Title: atp5mg – ATP synthase subunit, Xenopus tropicalis

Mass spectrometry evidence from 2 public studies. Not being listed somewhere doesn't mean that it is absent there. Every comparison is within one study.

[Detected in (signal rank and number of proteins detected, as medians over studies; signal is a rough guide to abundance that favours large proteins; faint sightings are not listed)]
embryo: #720 of 1900 (1 study)
toe tip with claw: #890 of 2100 (1 study)
back skin: #1000 of 2100 (1 study)
toe tip: #1300 of 2300 (1 study)